# Human MOLM-14 AML cells treated with 100 nM crenolanib versus DMSO vehicle [1-381 of 763]

MOLM-14 acute myeloid leukaemia cells depend on a constitutively active, internally duplicated FLT3 receptor kinase. Crenolanib is a selective FLT3 inhibitor. Cells were exposed to 100 nM crenolanib or DMSO vehicle for 48 h in EV-depleted medium before whole-cell proteomics.

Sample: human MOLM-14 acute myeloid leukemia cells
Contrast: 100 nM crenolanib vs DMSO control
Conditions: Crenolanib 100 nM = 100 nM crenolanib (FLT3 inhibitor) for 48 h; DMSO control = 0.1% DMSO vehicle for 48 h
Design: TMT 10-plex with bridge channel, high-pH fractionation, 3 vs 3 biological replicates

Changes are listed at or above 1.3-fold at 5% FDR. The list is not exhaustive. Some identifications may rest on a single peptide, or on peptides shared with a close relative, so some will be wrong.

Of 5506 proteins compared, 232 were higher and 531 lower in “Crenolanib 100 nM” than in “DMSO control”.

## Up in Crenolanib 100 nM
NUCKS1: 2.9x; PRKACB: 2.9x; HIRIP3: 2.5x; THEMIS2: 2.5x; H1-0: 2.4x; NHSL2: 2.3x; FTH1: 2x; H1-10: 2x; TOR2A: 1.9x; CTBS: 1.9x; CDKN1B: 1.9x; ACP3: 1.9x; CCNDBP1: 1.8x.
SIAE: 1.8x; CFD: 1.8x; PLIN2: 1.7x; TMT1A: 1.7x; TK2: 1.7x; EEPD1: 1.6x; H1-5: 1.6x; PLD3: 1.6x; AZU1: 1.6x; SLC37A2: 1.6x; H1-4: 1.6x; GPX1: 1.6x; TXNIP: 1.6x.
H1-2: 1.6x; FTL: 1.6x; NCALD: 1.6x; HIBADH: 1.6x; H4C1: 1.6x; LMBRD1: 1.6x; H2BC11: 1.6x; ABCD1: 1.6x; H2BC12: 1.6x; LRRC58: 1.6x; H2AC18: 1.5x; THEM4: 1.5x; ASAH1: 1.5x.
ITGB1BP1: 1.5x; MTRES1: 1.5x; TOMM22: 1.5x; MCU: 1.5x; PLA2G15: 1.5x; HMGB2: 1.5x; LRMDA: 1.5x; H3C15: 1.5x; LEPROT: 1.5x; PRCP: 1.5x; RBKS: 1.5x; MANBA: 1.5x; N4BP2L1: 1.5x.
HMGN2: 1.5x; ACAA2: 1.5x; LAMP2: 1.5x; GRN: 1.5x; TPRG1L: 1.5x; CES1: 1.5x; TUBB8: 1.5x; FCSK: 1.5x; HMGB1: 1.5x; NIPSNAP3A: 1.5x; HP1BP3: 1.5x; PDPR: 1.5x; MCL1: 1.5x.
ANGEL2: 1.5x; ABTB1: 1.5x; MT-ND2: 1.5x; SOWAHD: 1.5x; HEXB: 1.5x; SORL1: 1.5x; HDHD2: 1.5x; SOD2: 1.5x; MT-CO1: 1.4x; ACADS: 1.4x; ERH: 1.4x; PXMP4: 1.4x; ADA: 1.4x.
KIF20A: 1.4x; ABHD10: 1.4x; DHRS1: 1.4x; SLC25A24: 1.4x; SAP30L: 1.4x; MMAA: 1.4x; HMGCL: 1.4x; ATP5IF1: 1.4x; STARD3: 1.4x; MACROH2A1: 1.4x; HMGN3: 1.4x; SMARCAL1: 1.4x; CD82: 1.4x.
ACAA1: 1.4x; ACOT13: 1.4x; PRDX3: 1.4x; C8orf82: 1.4x; TRIM22: 1.4x; PEDS1: 1.4x; GK: 1.4x; S100A8: 1.4x; CD70: 1.4x; REEP3: 1.4x; FUCA1: 1.4x; SRSF4: 1.4x; ACSS1: 1.4x.
ARHGEF11: 1.4x; DLD: 1.4x; H3-7: 1.4x; TRIM38: 1.4x; ACSF2: 1.4x; SQOR: 1.4x; CTSB: 1.4x; ATP5PO: 1.4x; TSPO: 1.4x; ECI1: 1.4x; COX7C: 1.4x; ATP5MF: 1.4x; SNX20: 1.4x.
VDAC2: 1.4x; AK3: 1.4x; NDUFS5: 1.4x; VDAC3: 1.4x; INPP5D: 1.4x; SELENOF: 1.4x; PDP1: 1.4x; ATP5PB: 1.4x; PHC3: 1.4x; RIN3: 1.4x; H1-1: 1.4x; ZDHHC5: 1.4x; MNDA: 1.4x.
RAB7B: 1.4x; POLR3GL: 1.4x; SPI1: 1.4x; DBT: 1.4x; MYO1G: 1.4x; SLC25A12: 1.4x; CUTA: 1.4x; CAT: 1.4x; ARSA: 1.4x; MTFR1L: 1.4x; NNT: 1.4x; CRAT: 1.4x; AIFM1: 1.4x.
NLRX1: 1.4x; GLUD1: 1.4x; GUSB: 1.4x; DLST: 1.4x; PDHX: 1.4x; PIP4P1: 1.4x; POLB: 1.4x; RNASE3: 1.4x; OXSM: 1.3x; OXCT1: 1.3x; RAB22A: 1.3x; DOK2: 1.3x; GNPNAT1: 1.3x.
NDUFA11: 1.3x; CCDC90B: 1.3x; FUCA2: 1.3x; SAMHD1: 1.3x; DMAC2L: 1.3x; PPA2: 1.3x; ECH1: 1.3x; MAN2B2: 1.3x; ECHS1: 1.3x; SSBP1: 1.3x; METTL15: 1.3x; SUN2: 1.3x; MARCHF5: 1.3x.
ZNF629: 1.3x; CYB5R1: 1.3x; SSU72: 1.3x; SGPL1: 1.3x; BLVRB: 1.3x; HSPE1: 1.3x; HEXA: 1.3x; SMDT1: 1.3x; H2AX: 1.3x; CASP9: 1.3x; GM2A: 1.3x; STK38L: 1.3x; HAGH: 1.3x.
TXNRD2: 1.3x; FBXL17: 1.3x; WARS2: 1.3x; HK1: 1.3x; ARL8B: 1.3x; SLC39A7: 1.3x; HNRNPH2: 1.3x; NME3: 1.3x.

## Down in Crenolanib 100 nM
CKS1B: 4.9x; YIPF3: 4.6x; SLC7A1: 4.2x; SCD: 3.8x; SLC43A3: 3.6x; DBN1: 3.5x; MSMO1: 3.1x; PCLAF: 3x; ITPK1: 2.9x.
RFLNB: 2.8x; TPX2: 2.8x; GMNN: 2.7x; ZBTB11: 2.7x; HMGCS1: 2.7x; SNAP29: 2.7x; SESN2: 2.6x; FADS2: 2.6x; TYMS: 2.6x.
OAT: 2.5x; MBP: 2.5x; WT1: 2.5x; SLC38A2: 2.4x; CRIPT: 2.4x; PTMA: 2.4x; GPATCH4: 2.4x; SKA3: 2.4x; KIF20B: 2.4x.
KPNA2: 2.3x; OBI1: 2.3x; UBE2T: 2.3x; UBE2C: 2.2x; RIF1: 2.2x; HELLS: 2.2x; LTV1: 2.2x; EIF4H: 2.2x; MFF: 2.2x.
ASF1B: 2.2x; SCARB1: 2.2x; FAM136A: 2.2x; TMEM154: 2.1x; UBL5: 2.1x; ZNF830: 2.1x; MKI67: 2.1x; CD37: 2.1x; FTSJ1: 2.1x.
SUV39H1: 2.1x; FADS1: 2.1x; JPT1: 2.1x; TFRC: 2.1x; PEA15: 2x; FCER1G: 2x; CHST11: 2x; TMSB4X: 2x; EIF1: 2x.
SLC29A1: 2x; MRPL32: 2x; MARCKSL1: 2x; SPART: 2x; IREB2: 2x; SLC38A1: 2x; KIAA0319L: 2x; KIF11: 2x; SDHAF3: 2x.
CWC25: 2x; UCK2: 2x; PALM2AKAP2: 2x; FOSL2: 2x; SLC1A5: 2x; CKAP2: 2x; MKLN1: 1.9x; TDP1: 1.9x; RRP36: 1.9x.
RACGAP1: 1.9x; NUFIP2: 1.9x; CYP51A1: 1.9x; TANK: 1.9x; MCRIP2: 1.9x; RNF170: 1.9x; DHFR: 1.9x; UNC93B1: 1.9x; TOPBP1: 1.9x.
MEF2D: 1.9x; SDAD1: 1.9x; NOL12: 1.9x; UBAP2: 1.9x; INIP: 1.9x; ESF1: 1.9x; TIPIN: 1.9x; RRM2: 1.9x; CNOT2: 1.9x.
SPAG7: 1.9x; CYBA: 1.9x; TEX264: 1.8x; RPL22L1: 1.8x; UHRF1: 1.8x; ASNS: 1.8x; PDCD2: 1.8x; NUP42: 1.8x; DHPS: 1.8x.
NFKBIE: 1.8x; IL3RA: 1.8x; UBE2S: 1.8x; ISG20L2: 1.8x; RRM1: 1.8x; CEP44: 1.8x; TMBIM6: 1.8x; TACC3: 1.8x; MTHFD2: 1.8x.
RB1: 1.8x; GLS: 1.8x; TOR1AIP2: 1.8x; PDAP1: 1.8x; HMMR: 1.8x; EIF4G1: 1.8x; LAT2: 1.8x; CAPRIN1: 1.8x; METTL17: 1.8x.
TOP2A: 1.8x; CLN5: 1.8x; ENSA: 1.8x; CHEK1: 1.8x; PPP1R27: 1.8x; RIMOC1: 1.8x; OXA1L: 1.8x; SATB1: 1.8x; SERF2: 1.7x.
CDC123: 1.7x; PBK: 1.7x; COA6: 1.7x; BUB1B: 1.7x; CLUH: 1.7x; RTF2: 1.7x; RGS10: 1.7x; TIMELESS: 1.7x; COA7: 1.7x.
SLC1A4: 1.7x; POLE4: 1.7x; CD300LF: 1.7x; LIPA: 1.7x; SNAP23: 1.7x; CD93: 1.7x; ATXN2L: 1.7x; UBE2J1: 1.7x; NDC80: 1.7x.
BET1L: 1.7x; SPN: 1.7x; CCDC137: 1.7x; JUND: 1.7x; FANCI: 1.7x; CENPH: 1.7x; TSPAN11: 1.7x; SASH1: 1.7x; GLIPR1: 1.7x.
SLC7A5: 1.7x; REEP5: 1.7x; SLC39A10: 1.7x; RPLP2: 1.7x; CCDC50: 1.7x; GRSF1: 1.7x; CSDE1: 1.7x; ORMDL3: 1.7x; TTK: 1.6x.
SLC16A1: 1.6x; NUDCD3: 1.6x; FDFT1: 1.6x; WDR44: 1.6x; WDHD1: 1.6x; LARP4: 1.6x; FDX1: 1.6x; NRGN: 1.6x; UBAP2L: 1.6x.
MRPL34: 1.6x; CHMP4A: 1.6x; MFSD1: 1.6x; PRRC2C: 1.6x; STOM: 1.6x; MRPL41: 1.6x; KIF15: 1.6x; SLC3A2: 1.6x; ZFAND6: 1.6x.
EVI2B: 1.6x; LIMA1: 1.6x; SQLE: 1.6x; GEMIN2: 1.6x; RBM3: 1.6x; SLC25A30: 1.6x; CCDC43: 1.6x; TMEM230: 1.6x; WASHC3: 1.6x.
NCAM1: 1.6x; C1orf52: 1.6x.

The decreases centre on cell division and nucleotide synthesis (CKS1B, PCLAF, TYMS, TPX2, GMNN), sterol and fatty-acid desaturation (SCD, HMGCS1, MSMO1, FADS2) and amino-acid transporters (SLC7A1, SLC38A2). The increases include the cell-cycle inhibitor p27 (CDKN1B), TXNIP, several linker histone H1 variants and both ferritin chains. Together these fit growth arrest after loss of FLT3-driven signalling.